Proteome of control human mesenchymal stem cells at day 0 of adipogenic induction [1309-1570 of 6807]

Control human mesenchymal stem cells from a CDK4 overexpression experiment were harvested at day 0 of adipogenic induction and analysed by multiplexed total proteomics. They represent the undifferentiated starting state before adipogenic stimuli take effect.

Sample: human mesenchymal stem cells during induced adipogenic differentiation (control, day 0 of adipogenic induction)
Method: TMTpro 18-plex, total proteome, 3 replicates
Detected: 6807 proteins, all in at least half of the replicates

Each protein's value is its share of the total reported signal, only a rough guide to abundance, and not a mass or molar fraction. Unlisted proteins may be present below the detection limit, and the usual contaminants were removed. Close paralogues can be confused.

1309. ZNF326, DBIRD complex subunit ZNF326  0.02%
1310. UTP3, Something about silencing protein 10  0.02%
1311. UGGT2, UDP-glucose:glycoprotein glucosyltransferase 2  0.02%
1312. LAMP1, Lysosome-associated membrane glycoprotein 1  0.02%
1313. DNAJA3, DnaJ homolog subfamily A member 3, mitochondrial  0.02%
1314. CDK12, Cyclin-dependent kinase 12  0.02%
1315. CAPZA1, F-actin-capping protein subunit alpha-1  0.02%
1316. SLC25A1, Tricarboxylate transport protein, mitochondrial  0.02%
1317. NUDC, Nuclear migration protein nudC  0.02%
1318. NDUFA10, NADH dehydrogenase [ubiquinone] 1 alpha subcomplex subunit 10, mitochondrial  0.02%
1319. TRMT6, tRNA (adenine(58)-N(1))-methyltransferase non-catalytic subunit TRM6  0.02%
1320. NIPSNAP1, Protein NipSnap homolog 1  0.02%
1321. ACOT7, Cytosolic acyl coenzyme A thioester hydrolase  0.02%
1322. CD248, Endosialin  0.02%
1323. DBT, Lipoamide acyltransferase component of branched-chain alpha-keto acid dehydrogenase complex, mitochondrial  0.02%
1324. AARS2, Alanine--tRNA ligase, mitochondrial  0.02%
1325. HMGB1, High mobility group protein B1  0.02%
1326. RUFY1, RUN and FYVE domain-containing protein 1  0.02%
1327. PRRC1, Protein PRRC1  0.02%
1328. G3BP2, Ras GTPase-activating protein-binding protein 2  0.02%
1329. NDUFS2, NADH dehydrogenase [ubiquinone] iron-sulfur protein 2, mitochondrial  0.02%
1330. TMEM43, Transmembrane protein 43  0.02%
1331. CBX1, Chromobox protein homolog 1  0.02%
1332. MRPS5, Small ribosomal subunit protein uS5m  0.02%
1333. DHRS4, Dehydrogenase/reductase SDR family member 4  0.02%
1334. KMT2D, Histone-lysine N-methyltransferase 2D  0.019%
1335. CLTB, Clathrin light chain B  0.019%
1336. PTCD3, Small ribosomal subunit protein mS39  0.019%
1337. NVL, Nuclear valosin-containing protein-like  0.019%
1338. LSM12, Protein LSM12  0.019%
1339. PLCB3, 1-phosphatidylinositol 4,5-bisphosphate phosphodiesterase beta-3  0.019%
1340. HEBP1, Heme-binding protein 1  0.019%
1341. ALDH4A1, Delta-1-pyrroline-5-carboxylate dehydrogenase, mitochondrial  0.019%
1342. SF3A2, Splicing factor 3A subunit 2  0.019%
1343. DOCK7, Dedicator of cytokinesis protein 7  0.019%
1344. WDR3, WD repeat-containing protein 3  0.019%
1345. PRKCA, Protein kinase C alpha type  0.019%
1346. RCC1, Regulator of chromosome condensation  0.019%
1347. ENDOD1, Endonuclease domain-containing 1 protein  0.019%
1348. SRSF5, Serine/arginine-rich splicing factor 5  0.019%
1349. DPP3, Dipeptidyl peptidase 3  0.019%
1350. PHGDH, D-3-phosphoglycerate dehydrogenase  0.019%
1351. PCBP1, Poly(rC)-binding protein 1  0.019%
1352. FECH, Ferrochelatase, mitochondrial  0.019%
1353. ADAM10, Disintegrin and metalloproteinase domain-containing protein 10  0.019%
1354. RPL7L1, Ribosomal protein uL30-like  0.019%
1355. LAMA2, Laminin subunit alpha-2  0.019%
1356. PRDX5, Peroxiredoxin-5, mitochondrial  0.019%
1357. MYO6, Unconventional myosin-VI  0.019%
1358. GSN, Gelsolin  0.019%
1359. NUP85, Nuclear pore complex protein Nup85  0.019%
1360. IGF2BP1, Insulin-like growth factor 2 mRNA-binding protein 1  0.019%
1361. NOP16, Nucleolar protein 16  0.019%
1362. YWHAB, 14-3-3 protein beta/alpha  0.019%
1363. LRRFIP1, Leucine-rich repeat flightless-interacting protein 1  0.019%
1364. PACSIN2, Protein kinase C and casein kinase substrate in neurons protein 2  0.019%
1365. CLCC1, Chloride channel CLIC-like protein 1  0.019%
1366. EIF5A, Eukaryotic translation initiation factor 5A-1  0.019%
1367. RAB3GAP2, Rab3 GTPase-activating protein non-catalytic subunit  0.019%
1368. DEK, Protein DEK  0.019%
1369. DDX56, Probable ATP-dependent RNA helicase DDX56  0.019%
1370. MRPL1, Large ribosomal subunit protein uL1m  0.019%
1371. ERC1, ELKS/Rab6-interacting/CAST family member 1  0.019%
1372. OSBP, Oxysterol-binding protein 1  0.019%
1373. PYCR1, Pyrroline-5-carboxylate reductase 1, mitochondrial  0.019%
1374. MAK16, Protein MAK16 homolog  0.019%
1375. MICU1, Calcium uptake protein 1, mitochondrial  0.019%
1376. MRPS28, Small ribosomal subunit protein bS1m  0.019%
1377. FAM114A1, Protein NOXP20  0.019%
1378. GTF3C1, General transcription factor 3C polypeptide 1  0.019%
1379. AP3D1, AP-3 complex subunit delta-1  0.019%
1380. ASS1, Argininosuccinate synthase  0.019%
1381. HSDL2, Hydroxysteroid dehydrogenase-like protein 2  0.019%
1382. SRPX, Sushi repeat-containing protein SRPX  0.019%
1383. HCFC1, Host cell factor 1  0.019%
1384. RPS21, Small ribosomal subunit protein eS21  0.019%
1385. SAMM50, Sorting and assembly machinery component 50 homolog  0.019%
1386. HGF, Hepatocyte growth factor  0.019%
1387. SH3GL1, Endophilin-A2  0.019%
1388. UTP15, U3 small nucleolar RNA-associated protein 15 homolog  0.019%
1389. PRPF4, U4/U6 small nuclear ribonucleoprotein Prp4  0.019%
1390. COX6C, Cytochrome c oxidase subunit 6C  0.019%
1391. NUFIP2, FMR1-interacting protein NUFIP2  0.019%
1392. PFKL, ATP-dependent 6-phosphofructokinase, liver type  0.019%
1393. APMAP, Adipocyte plasma membrane-associated protein  0.019%
1394. GNL2, Nucleolar GTP-binding protein 2  0.018%
1395. AGK, Acylglycerol kinase, mitochondrial  0.018%
1396. PPIG, Peptidyl-prolyl cis-trans isomerase G  0.018%
1397. UNC45A, Protein unc-45 homolog A  0.018%
1398. CAPN1, Calpain-1 catalytic subunit  0.018%
1399. TOP2A, DNA topoisomerase 2-alpha  0.018%
1400. USP9X, Ubiquitin carboxyl-terminal hydrolase 9X  0.018%
1401. SFXN3, Sideroflexin-3  0.018%
1402. TRIM21, E3 ubiquitin-protein ligase TRIM21  0.018%
1403. PGRMC1, Membrane-associated progesterone receptor component 1  0.018%
1404. USE1, Vesicle transport protein USE1  0.018%
1405. RAB6A, Ras-related protein Rab-6A  0.018%
1406. H1-4, Histone H1.4  0.018%
1407. CAPG, Macrophage-capping protein  0.018%
1408. H1-2, Histone H1.2  0.018%
1409. UTP4, U3 small nucleolar RNA-associated protein 4 homolog  0.018%
1410. EIF2A, Eukaryotic translation initiation factor 2A  0.018%
1411. MRPS35, Small ribosomal subunit protein mS35  0.018%
1412. TST, Thiosulfate sulfurtransferase  0.018%
1413. GOLIM4, Golgi integral membrane protein 4  0.018%
1414. DPYSL3, Dihydropyrimidinase-related protein 3  0.018%
1415. NT5C3A, Cytosolic 5'-nucleotidase 3A  0.018%
1416. OSBPL9, Oxysterol-binding protein-related protein 9  0.018%
1417. RAB18, Ras-related protein Rab-18  0.018%
1418. SRSF7, Serine/arginine-rich splicing factor 7  0.018%
1419. PSMB7, Proteasome subunit beta type-7  0.018%
1420. CTTNBP2NL, CTTNBP2 N-terminal-like protein  0.018%
1421. PGAM1, Phosphoglycerate mutase 1  0.018%
1422. EMC2, ER membrane protein complex subunit 2  0.018%
1423. ANP32B, Acidic leucine-rich nuclear phosphoprotein 32 family member B  0.018%
1424. PFDN2, Prefoldin subunit 2  0.018%
1425. ALPL, Alkaline phosphatase, tissue-nonspecific isozyme  0.018%
1426. TARS2, Threonine--tRNA ligase, mitochondrial  0.018%
1427. DRG1, Developmentally-regulated GTP-binding protein 1  0.018%
1428. BAZ1A, Bromodomain adjacent to zinc finger domain protein 1A  0.018%
1429. DIS3, Exosome complex exonuclease RRP44  0.018%
1430. UTP11, Probable U3 small nucleolar RNA-associated protein 11  0.018%
1431. WASF2, Actin-binding protein WASF2  0.018%
1432. KCTD12, BTB/POZ domain-containing protein KCTD12  0.018%
1433. NUP50, Nuclear pore complex protein Nup50  0.018%
1434. THOP1, Thimet oligopeptidase  0.018%
1435. UTP18, U3 small nucleolar RNA-associated protein 18 homolog  0.018%
1436. PICALM, Phosphatidylinositol-binding clathrin assembly protein  0.018%
1437. FAM136A, Protein FAM136A  0.018%
1438. ESF1, ESF1 homolog  0.018%
1439. SNTB2, Beta-2-syntrophin  0.018%
1440. BRIX1, Ribosome biogenesis protein BRX1 homolog  0.018%
1441. PREP, Prolyl endopeptidase  0.018%
1442. RNF20, E3 ubiquitin-protein ligase BRE1A  0.018%
1443. MEPCE, 7SK snRNA methylphosphate capping enzyme  0.018%
1444. PPM1G, Protein phosphatase 1G  0.018%
1445. WDR46, WD repeat-containing protein 46  0.018%
1446. TRPM4, Transient receptor potential cation channel subfamily M member 4  0.018%
1447. CLCN7, H(+)/Cl(-) exchange transporter 7  0.018%
1448. SKIC3, Superkiller complex protein 3  0.018%
1449. SCAF4, SR-related and CTD-associated factor 4  0.018%
1450. PSMB1, Proteasome subunit beta type-1  0.018%
1451. LNPK, Endoplasmic reticulum junction formation protein lunapark  0.018%
1452. OCIAD1, OCIA domain-containing protein 1  0.018%
1453. ATP6V1D, V-type proton ATPase subunit D  0.018%
1454. PCNA, Proliferating cell nuclear antigen  0.018%
1455. MSH6, DNA mismatch repair protein Msh6  0.018%
1456. AP1G1, AP-1 complex subunit gamma-1  0.018%
1457. TIMM50, Mitochondrial import inner membrane translocase subunit TIM50  0.018%
1458. MRPL15, Large ribosomal subunit protein uL15m  0.018%
1459. NAA15, N-alpha-acetyltransferase 15, NatA auxiliary subunit  0.018%
1460. BPNT2, Golgi-resident adenosine 3',5'-bisphosphate 3'-phosphatase  0.018%
1461. NOL7, U3 small nucleolar RNA-associated protein NOL7  0.018%
1462. CRYBG1, Beta/gamma crystallin domain-containing protein 1  0.018%
1463. ZMPSTE24, CAAX prenyl protease 1 homolog  0.018%
1464. COX4I1, Cytochrome c oxidase subunit 4 isoform 1, mitochondrial  0.017%
1465. SLMAP, Sarcolemmal membrane-associated protein  0.017%
1466. MRPS9, Small ribosomal subunit protein uS9m  0.017%
1467. DDX47, Probable ATP-dependent RNA helicase DDX47  0.017%
1468. LARP7, La-related protein 7  0.017%
1469. NCKAP1, Nck-associated protein 1  0.017%
1470. H2AX, Histone H2AX  0.017%
1471. VBP1, Prefoldin subunit 3  0.017%
1472. PCCA, Propionyl-CoA carboxylase alpha chain, mitochondrial  0.017%
1473. BAG3, BAG family molecular chaperone regulator 3  0.017%
1474. OSBPL3, Oxysterol-binding protein-related protein 3  0.017%
1475. SPECC1, Cytospin-B  0.017%
1476. CTSS, Cathepsin S  0.017%
1477. ATAD1, Outer mitochondrial transmembrane helix translocase  0.017%
1478. SLC25A6, ADP/ATP translocase 3  0.017%
1479. XRN1, 5'-3' exoribonuclease 1  0.017%
1480. CLINT1, Clathrin interactor 1  0.017%
1481. TTN, Titin  0.017%
1482. NOL11, Nucleolar protein 11  0.017%
1483. TMTC3, Protein O-mannosyl-transferase TMTC3  0.017%
1484. RHOT2, Mitochondrial Rho GTPase 2  0.017%
1485. CAMK2D, Calcium/calmodulin-dependent protein kinase type II subunit delta  0.017%
1486. LEMD3, Inner nuclear membrane protein Man1  0.017%
1487. CPNE1, Copine-1  0.017%
1488. DAZAP1, DAZ-associated protein 1  0.017%
1489. MTA1, Metastasis-associated protein MTA1  0.017%
1490. TUBB6, Tubulin beta-6 chain  0.017%
1491. FYCO1, FYVE and coiled-coil domain-containing protein 1  0.017%
1492. NPLOC4, Nuclear protein localization protein 4 homolog  0.017%
1493. TMX3, Protein disulfide-isomerase TMX3  0.017%
1494. SNX3, Sorting nexin-3  0.017%
1495. PTGR1, Prostaglandin reductase 1  0.017%
1496. CMPK2, UMP-CMP kinase 2, mitochondrial  0.017%
1497. EPS15L1, Epidermal growth factor receptor substrate 15-like 1  0.017%
1498. NUP54, Nucleoporin p54  0.017%
1499. FHL1, Four and a half LIM domains protein 1  0.017%
1500. SEL1L, Protein sel-1 homolog 1  0.017%
1501. RASA3, Ras GTPase-activating protein 3  0.017%
1502. CTNNB1, Catenin beta-1  0.017%
1503. INTS13, Integrator complex subunit 13  0.017%
1504. ACACA, Acetyl-CoA carboxylase 1  0.017%
1505. SSR4, Translocon-associated protein subunit delta  0.017%
1506. CHCHD6, MICOS complex subunit MIC25  0.017%
1507. SOAT1, Sterol O-acyltransferase 1  0.017%
1508. PTGES2, Prostaglandin E synthase 2  0.017%
1509. NDUFB5, NADH dehydrogenase [ubiquinone] 1 beta subcomplex subunit 5, mitochondrial  0.017%
1510. TXNRD1, Thioredoxin reductase 1, cytoplasmic  0.017%
1511. UPF2, Regulator of nonsense transcripts 2  0.017%
1512. SF3B6, Splicing factor 3B subunit 6  0.017%
1513. RSU1, Ras suppressor protein 1  0.017%
1514. POLR3A, DNA-directed RNA polymerase III subunit RPC1  0.017%
1515. U2AF2, Splicing factor U2AF 65 kDa subunit  0.017%
1516. TOLLIP, Toll-interacting protein  0.017%
1517. GIGYF2, GRB10-interacting GYF protein 2  0.017%
1518. ODR4, Protein odr-4 homolog  0.017%
1519. MRPL3, Large ribosomal subunit protein uL3m  0.017%
1520. MCM7, DNA replication licensing factor MCM7  0.017%
1521. GNG12, Guanine nucleotide-binding protein G(I)/G(S)/G(O) subunit gamma-12  0.017%
1522. GOT1, Aspartate aminotransferase, cytoplasmic  0.017%
1523. AKR1A1, Aldo-keto reductase family 1 member A1  0.017%
1524. C1S, Complement C1s subcomponent  0.017%
1525. C1R, Complement C1r subcomponent  0.017%
1526. CTBP1, C-terminal-binding protein 1  0.017%
1527. MICAL1, [F-actin]-monooxygenase MICAL1  0.017%
1528. SYMPK, Symplekin  0.017%
1529. SQSTM1, Sequestosome-1  0.017%
1530. RAB5B, Ras-related protein Rab-5B  0.017%
1531. FKBP11, Peptidyl-prolyl cis-trans isomerase FKBP11  0.017%
1532. PSIP1, PC4 and SFRS1-interacting protein  0.017%
1533. NPTN, Neuroplastin  0.017%
1534. RRAGA, Ras-related GTP-binding protein A  0.017%
1535. YBX1, Y-box-binding protein 1  0.017%
1536. MPRIP, Myosin phosphatase Rho-interacting protein  0.017%
1537. PARVA, Alpha-parvin  0.017%
1538. HTATSF1, 17S U2 SnRNP complex component HTATSF1  0.017%
1539. GFM2, Ribosome-releasing factor 2, mitochondrial  0.017%
1540. MBD2, Methyl-CpG-binding domain protein 2  0.017%
1541. SUCLG1, Succinate--CoA ligase [ADP/GDP-forming] subunit alpha, mitochondrial  0.017%
1542. TRA2A, Transformer-2 protein homolog alpha  0.017%
1543. ZRANB2, Zinc finger Ran-binding domain-containing protein 2  0.017%
1544. GPS1, COP9 signalosome complex subunit 1  0.017%
1545. TRIM56, E3 ubiquitin-protein ligase TRIM56  0.017%
1546. DHX29, ATP-dependent RNA helicase DHX29  0.017%
1547. UHRF2, E3 ubiquitin-protein ligase UHRF2  0.017%
1548. YME1L1, ATP-dependent zinc metalloprotease YME1L1  0.017%
1549. ARPC3, Actin-related protein 2/3 complex subunit 3  0.017%
1550. LARS2, Leucine--tRNA ligase, mitochondrial  0.017%
1551. PSMB4, Proteasome subunit beta type-4  0.017%
1552. AKAP9, A-kinase anchor protein 9  0.017%
1553. ERH, Enhancer of rudimentary homolog  0.017%
1554. THBS2, Thrombospondin-2  0.017%
1555. CUL4B, Cullin-4B  0.017%
1556. PCNP, PEST proteolytic signal-containing nuclear protein  0.017%
1557. METAP1, Methionine aminopeptidase 1  0.017%
1558. COL4A2, Collagen alpha-2(IV) chain  0.017%
1559. DIMT1, Dimethyladenosine transferase  0.017%
1560. PUM1, Pumilio homolog 1  0.017%
1561. MRPS18B, Small ribosomal subunit protein mS40  0.017%
1562. PRKAR2A, cAMP-dependent protein kinase type II-alpha regulatory subunit  0.017%
1563. CD59, CD59 glycoprotein  0.016%
1564. MESD, LRP chaperone MESD  0.016%
1565. SRP9, Signal recognition particle 9 kDa protein  0.016%
1566. MICALL2, MICAL-like protein 2  0.016%
1567. ZC3H7B, Zinc finger CCCH domain-containing protein 7B  0.016%
1568. SNX17, Sorting nexin-17  0.016%
1569. STXBP1, Syntaxin-binding protein 1  0.016%
1570. PABPN1, Polyadenylate-binding protein 2  0.016%